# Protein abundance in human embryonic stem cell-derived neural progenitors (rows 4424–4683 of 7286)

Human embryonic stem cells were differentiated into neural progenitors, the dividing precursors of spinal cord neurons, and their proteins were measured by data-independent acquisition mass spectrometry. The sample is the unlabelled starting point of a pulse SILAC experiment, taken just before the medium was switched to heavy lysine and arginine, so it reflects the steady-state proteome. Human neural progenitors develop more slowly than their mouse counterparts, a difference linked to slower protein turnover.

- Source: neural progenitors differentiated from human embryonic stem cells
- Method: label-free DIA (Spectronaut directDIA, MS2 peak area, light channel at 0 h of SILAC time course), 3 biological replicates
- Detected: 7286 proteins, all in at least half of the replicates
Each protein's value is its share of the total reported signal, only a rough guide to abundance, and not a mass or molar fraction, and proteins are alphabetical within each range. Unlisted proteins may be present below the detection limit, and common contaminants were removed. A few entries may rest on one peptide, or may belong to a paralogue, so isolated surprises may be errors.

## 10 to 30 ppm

| gene | protein name |
| --- | --- |
| AATF | Protein AATF |
| ABI1 | Abl interactor 1 |
| ADAM9 | Disintegrin and metalloproteinase domain-containing protein 9 |
| AGPAT4 | 1-acyl-sn-glycerol-3-phosphate acyltransferase delta |
| AKT1S1 | Proline-rich AKT1 substrate 1 |
| AMDHD2 | N-acetylglucosamine-6-phosphate deacetylase |
| ANKRD46 | Ankyrin repeat domain-containing protein 46 |
| APPL2 | DCC-interacting protein 13-beta |
| APTX | Aprataxin |
| ARHGAP5 | Rho GTPase-activating protein 5 |
| ARHGEF40 | Rho guanine nucleotide exchange factor 40 |
| ARMCX1 | Armadillo repeat-containing X-linked protein 1 |
| ATAD2B | ATPase family AAA domain-containing protein 2B |
| ATAD3B | ATPase family AAA domain-containing protein 3B |
| AURKA | Aurora kinase A |
| B3GALT6 | Beta-1,3-galactosyltransferase 6 |
| BABAM2 | BRISC and BRCA1-A complex member 2 |
| BAG4 | BAG family molecular chaperone regulator 4 |
| BCAR1 | Breast cancer anti-estrogen resistance protein 1 |
| BCL2L13 | Bcl-2-like protein 13 |
| BID | BH3-interacting domain death agonist |
| BLTP3A | Bridge-like lipid transfer protein family member 3A |
| BORCS7 | BLOC-1-related complex subunit 7 |
| C1orf122 | Uncharacterized protein C1orf122 |
| CACTIN | Splicing factor Cactin |
| CADM4 | Cell adhesion molecule 4 |
| CAV1 | Caveolin-1 |
| CCDC127 | Coiled-coil domain-containing protein 127 |
| CCN1 | CCN family member 1 |
| CCNT2 | Cyclin-T2 |
| CCZ1B/CCZ1 | Vacuolar fusion protein CCZ1 homolog B |
| CDC25C | M-phase inducer phosphatase 3 |
| CDCA2 | Cell division cycle-associated protein 2 |
| CENPS | Centromere protein S |
| CEP131 | Centrosomal protein of 131 kDa |
| CERS1 | Ceramide synthase 1 |
| CERS4 | Ceramide synthase 4 |
| CETN3 | Centrin-3 |
| CHMP7 | Charged multivesicular body protein 7 |
| CIAO2A | Cytosolic iron-sulfur assembly component 2A |
| CKS2 | Cyclin-dependent kinases regulatory subunit 2 |
| CNOT6L | CCR4-NOT transcription complex subunit 6-like |
| COG5 | Conserved oligomeric Golgi complex subunit 5 |
| COLGALT2 | Procollagen galactosyltransferase 2 |
| COMMD1 | COMM domain-containing protein 1 |
| COMMD5 | COMM domain-containing protein 5 |
| CPPED1 | Serine/threonine-protein phosphatase CPPED1 |
| CRAT | Carnitine O-acetyltransferase |
| CTSA | Lysosomal protective protein |
| CTSZ | Cathepsin Z |
| CYB5R1 | NADH-cytochrome b5 reductase 1 |
| DAP | Death-associated protein 1 |
| DCAF8 | DDB1- and CUL4-associated factor 8 |
| DDB2 | DNA damage-binding protein 2 |
| DHRS13 | Dehydrogenase/reductase SDR family member 13 |
| DMD | Dystrophin |
| DNAJB12 | DnaJ homolog subfamily B member 12 |
| DNAJB14 | DnaJ homolog subfamily B member 14 |
| DPY19L1 | Protein C-mannosyl-transferase DPY19L1 |
| DSCC1 | Sister chromatid cohesion protein DCC1 |
| DTL | Denticleless protein homolog |
| DVL3 | Segment polarity protein dishevelled homolog DVL-3 |
| DYRK1A | Dual specificity tyrosine-phosphorylation-regulated kinase 1A |
| ECSIT | Evolutionarily conserved signaling intermediate in Toll pathway, mitochondrial |
| ECT2 | Protein ECT2 |
| EMC3 | ER membrane protein complex subunit 3 |
| EPHA4 | Ephrin type-A receptor 4 |
| EPN2 | Epsin-2 |
| ERAL1 | GTPase Era, mitochondrial |
| ERGIC3 | Endoplasmic reticulum-Golgi intermediate compartment protein 3 |
| EXOC8 | Exocyst complex component 8 |
| FBXL12 | F-box/LRR-repeat protein 12 |
| FGF2 | Fibroblast growth factor 2 |
| FOXB1 | Forkhead box protein B1 |
| FRA10AC1 | Protein FRA10AC1 |
| GAK | Cyclin-G-associated kinase |
| GALK1 | Galactokinase |
| GALNT16 | Polypeptide N-acetylgalactosaminyltransferase 16 |
| GLE1 | mRNA export factor GLE1 |
| GNB1L | Guanine nucleotide-binding protein subunit beta-like protein 1 |
| GNL3L | Guanine nucleotide-binding protein-like 3-like protein |
| GPC1 | Glypican-1 |
| GPX7 | Glutathione peroxidase 7 |
| GSTA4 | Glutathione S-transferase A4 |
| GYPC | Glycophorin-C |
| HACL1 | 2-hydroxyacyl-CoA lyase 1 |
| HERC4 | Probable E3 ubiquitin-protein ligase HERC4 |
| HLA-C | HLA class I histocompatibility antigen, C alpha chain |
| HMGCR | 3-hydroxy-3-methylglutaryl-coenzyme A reductase |
| HMMR | Hyaluronan mediated motility receptor |
| HS6ST2 | Heparan-sulfate 6-O-sulfotransferase 2 |
| HSD17B11 | Estradiol 17-beta-dehydrogenase 11 |
| HSP90AA4P | Putative heat shock protein HSP 90-alpha A4 |
| HSPA4L | Heat shock 70 kDa protein 4L |
| IER3IP1 | Immediate early response 3-interacting protein 1 |
| INTS2 | Integrator complex subunit 2 |
| ISCA2 | Iron-sulfur cluster assembly 2 homolog, mitochondrial |
| ISCU | Iron-sulfur cluster assembly enzyme ISCU |
| KATNA1 | Katanin p60 ATPase-containing subunit A1 |
| KBTBD6 | Kelch repeat and BTB domain-containing protein 6 |
| KDSR | 3-ketodihydrosphingosine reductase |
| KLHL22 | Kelch-like protein 22 |
| LEMD3 | Inner nuclear membrane protein Man1 |
| LENG8 | Leukocyte receptor cluster member 8 |
| LMO4 | LIM domain transcription factor LMO4 |
| LXN | Latexin |
| LYRM7 | Complex III assembly factor LYRM7 |
| MAD2L2 | Mitotic spindle assembly checkpoint protein MAD2B |
| MAP1LC3A | Microtubule-associated protein 1 light chain 3 alpha |
| MAPK10 | Mitogen-activated protein kinase 10 |
| MARK2 | Serine/threonine-protein kinase MARK2 |
| MECR | Enoyl-[acyl-carrier-protein] reductase, mitochondrial |
| MED28 | Mediator of RNA polymerase II transcription subunit 28 |
| MED4 | Mediator of RNA polymerase II transcription subunit 4 |
| MED6 | Mediator of RNA polymerase II transcription subunit 6 |
| MELK | Maternal embryonic leucine zipper kinase |
| METTL26 | Methyltransferase-like 26 |
| MGA | MAX gene-associated protein |
| MND1 | Meiotic nuclear division protein 1 homolog |
| MPHOSPH6 | M-phase phosphoprotein 6 |
| MSANTD2 | Myb/SANT-like DNA-binding domain-containing protein 2 |
| MSH3 | DNA mismatch repair protein Msh3 |
| MSL1 | Male-specific lethal 1 homolog |
| MT-ND2 | NADH-ubiquinone oxidoreductase chain 2 |
| MTMR1 | Phosphatidylinositol-3-phosphate phosphatase MTMR1 |
| MYD88 | Myeloid differentiation primary response protein MyD88 |
| MYO1E | Unconventional myosin-Ie |
| MYO5A | Unconventional myosin-Va |
| NAA20 | N-alpha-acetyltransferase 20 |
| NAA30 | N-alpha-acetyltransferase 30 |
| NAPRT | Nicotinate phosphoribosyltransferase |
| NDUFAF7 | Protein arginine methyltransferase NDUFAF7, mitochondrial |
| NEDD4 | E3 ubiquitin-protein ligase NEDD4 |
| NEFL | Neurofilament light polypeptide |
| NFASC | Neurofascin |
| NGFR | Tumor necrosis factor receptor superfamily member 16 |
| NGLY1 | Peptide-N(4)-(N-acetyl-beta-glucosaminyl)asparagine amidase |
| NIPSNAP3A | Protein NipSnap homolog 3A |
| NISCH | Nischarin |
| NOC3L | Nucleolar complex protein 3 homolog |
| NSMCE3 | Non-structural maintenance of chromosomes element 3 homolog |
| NUDT12 | NAD-capped RNA hydrolase NUDT12 |
| OSBPL11 | Oxysterol-binding protein-related protein 11 |
| OTUD4 | OTU domain-containing protein 4 |
| PAIP2B | Polyadenylate-binding protein-interacting protein 2B |
| PCF11 | Pre-mRNA cleavage complex 2 protein Pcf11 |
| PDPN | Podoplanin |
| PET100 | Protein PET100 homolog, mitochondrial |
| PHLDB2 | Pleckstrin homology-like domain family B member 2 |
| PHOX2B | Paired mesoderm homeobox protein 2B |
| PIAS2 | E3 SUMO-protein ligase PIAS2 |
| PIGBOS1 | Protein PIGBOS1 |
| PIGK | GPI-anchor transamidase |
| PIGU | GPI-anchor transamidase component PIGU |
| PITRM1 | Presequence protease, mitochondrial |
| PLXNA4 | Plexin-A4 |
| PMS2 | Mismatch repair endonuclease PMS2 |
| POLR3B | DNA-directed RNA polymerase III subunit RPC2 |
| POLR3E | DNA-directed RNA polymerase III subunit RPC5 |
| POP5 | Ribonuclease P/MRP protein subunit POP5 |
| PPFIA1 | Liprin-alpha-1 |
| PROSER1 | Proline and serine-rich protein 1 |
| PRUNE1 | Exopolyphosphatase PRUNE1 |
| PTCD1 | Pentatricopeptide repeat-containing protein 1, mitochondrial |
| PTPRD | Receptor-type tyrosine-protein phosphatase delta |
| PTPRG | Receptor-type tyrosine-protein phosphatase gamma |
| PTS | 6-pyruvoyl tetrahydrobiopterin synthase |
| PTTG1 | Securin |
| PURA | Transcriptional activator protein Pur-alpha |
| PXMP2 | Peroxisomal membrane protein 2 |
| RAB11FIP1 | Rab11 family-interacting protein 1 |
| RAB22A | Ras-related protein Rab-22A |
| RABAC1 | Prenylated Rab acceptor protein 1 |
| RABGEF1 | Rab5 GDP/GTP exchange factor |
| RAI1 | Retinoic acid-induced protein 1 |
| RCC1L | RCC1-like G exchanging factor-like protein |
| RDH14 | Retinol dehydrogenase 14 |
| REPIN1 | DNA-binding protein REPIN1 |
| RMND1 | Required for meiotic nuclear division protein 1 homolog |
| RNF121 | E3 ubiquitin ligase RNF121 |
| RNF25 | E3 ubiquitin-protein ligase RNF25 |
| RPL22L1 | Ribosomal protein eL22-like |
| RPP25 | Ribonuclease P protein subunit p25 |
| RPP38 | Ribonuclease P protein subunit p38 |
| RPS6KA1 | Ribosomal protein S6 kinase alpha-1 |
| RRP36 | Ribosomal RNA processing protein 36 homolog |
| RRP7A | Ribosomal RNA-processing protein 7 homolog A |
| RSRC1 | Serine/Arginine-related protein 53 |
| RTF2 | Replication termination factor 2 |
| SACS | Sacsin |
| SASH1 | SAM and SH3 domain-containing protein 1 |
| SBF1 | Myotubularin-related protein 5 |
| SC5D | Lathosterol oxidase |
| SDE2 | Splicing regulator SDE2 |
| SELENOS | Selenoprotein S |
| SEMA4C | Semaphorin-4C |
| SETDB1 | Histone-lysine N-methyltransferase SETDB1 |
| SFSWAP | Splicing factor, suppressor of white-apricot homolog |
| SIPA1 | Signal-induced proliferation-associated protein 1 |
| SIRT5 | NAD-dependent protein deacylase sirtuin-5, mitochondrial |
| SKA2 | Spindle and kinetochore-associated protein 2 |
| SLC25A21 | Mitochondrial 2-oxodicarboxylate carrier |
| SLC30A1 | Proton-coupled zinc antiporter SLC30A1 |
| SLX9 | Ribosome biogenesis protein SLX9 homolog |
| SMAD5 | Mothers against decapentaplegic homolog 5 |
| SNX8 | Sorting nexin-8 |
| SOX1 | Transcription factor SOX-1 |
| SOX4 | Transcription factor SOX-4 |
| SPDL1 | Protein Spindly |
| SPEN | Msx2-interacting protein |
| SPNS1 | Protein spinster homolog 1 |
| STAM2 | Signal transducing adapter molecule 2 |
| SUFU | Suppressor of fused homolog |
| SUZ12 | Polycomb protein SUZ12 |
| SYS1 | Protein SYS1 homolog |
| TAMM41 | Phosphatidate cytidylyltransferase, mitochondrial |
| TBC1D24 | TBC1 domain family member 24 |
| TFAP4 | Transcription factor AP-4 |
| TGOLN2 | Trans-Golgi network integral membrane protein 2 |
| THBS3 | Thrombospondin-3 |
| TIMM22 | Mitochondrial import inner membrane translocase subunit Tim22 |
| TLK1 | Serine/threonine-protein kinase tousled-like 1 |
| TM7SF3 | Transmembrane 7 superfamily member 3 |
| TM9SF1 | Transmembrane 9 superfamily member 1 |
| TMEM106B | Transmembrane protein 106B |
| TMEM126A | Transmembrane protein 126A |
| TMEM245 | Transmembrane protein 245 |
| TMEM263 | Transmembrane protein 263 |
| TOM1 | Target of Myb1 membrane trafficking protein |
| TOM1L1 | TOM1-like protein 1 |
| TRIM25 | E3 ubiquitin/ISG15 ligase TRIM25 |
| TRIO | Triple functional domain protein |
| TRIP10 | Cdc42-interacting protein 4 |
| TRMT11 | tRNA (guanine(10)-N(2))-methyltransferase TRMT11 |
| TRNAU1AP | tRNA selenocysteine 1-associated protein 1 |
| TUT4 | Terminal uridylyltransferase 4 |
| UBAC1 | Ubiquitin-associated domain-containing protein 1 |
| UBE4A | Ubiquitin conjugation factor E4 A |
| UNK | RING finger protein unkempt homolog |
| VCPIP1 | Deubiquitinating protein VCPIP1 |
| VIPAS39 | Spermatogenesis-defective protein 39 homolog |
| VPS13C | Intermembrane lipid transfer protein VPS13C |
| VRK3 | Serine/threonine-protein kinase VRK3 |
| WAC | WW domain-containing adapter protein with coiled-coil |
| WASHC3 | WASH complex subunit 3 |
| WDR45B | WD repeat domain phosphoinositide-interacting protein 3 |
| YAF2 | YY1-associated factor 2 |
| YBEY | Endoribonuclease YbeY |
| YIF1B | Protein YIF1B |
| ZBTB10 | Zinc finger and BTB domain-containing protein 10 |
| ZC3H7A | Zinc finger CCCH domain-containing protein 7A |
| ZFAND1 | AN1-type zinc finger protein 1 |
| ZFHX3 | Zinc finger homeobox protein 3 |
| ZNF143 | Zinc finger protein 143 |
| ZNF346 | Zinc finger protein 346 |
| ZNF592 | Zinc finger protein 592 |
| ZNF598 | E3 ubiquitin-protein ligase ZNF598 |
| ZNF644 | Zinc finger protein 644 |
| ZNF787 | Zinc finger protein 787 |
| ZWILCH | Protein zwilch homolog |